RABEP1 – Uncharacterized protein in Gallus gallus

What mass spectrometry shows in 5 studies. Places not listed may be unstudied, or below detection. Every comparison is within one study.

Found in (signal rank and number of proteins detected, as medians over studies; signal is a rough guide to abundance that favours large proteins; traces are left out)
* DT40 cells — no. 1200 of 6100 (1 study)
* brain — no. 1500 of 6300 (1 study)
* midbrain — no. 1800 of 5800 (1 study)
* bursa of Fabricius (Gallus gallus with Reticuloendotheliosis virus) — no. 2600 of 5600 (1 study)
* chondrogenic micromass culture — no. 3700 of 5900 (1 study)